**Rattus norvegicus Ogfrl1 (Opioid growth factor receptor-like protein 1)**

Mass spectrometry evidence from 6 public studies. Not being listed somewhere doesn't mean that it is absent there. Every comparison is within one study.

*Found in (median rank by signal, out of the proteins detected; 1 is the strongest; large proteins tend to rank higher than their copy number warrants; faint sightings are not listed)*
* lateral septum | rank 2400 of 3800 (1 study)
* neurointermediate lobe of pituitary | rank 3800 of 7300 (2 studies, 3400 to 4200)
* frontal cortex | rank 4700 of 6700 (1 study)
* hippocampus | rank 5300 of 8500 (2 studies, 5100 to 5600)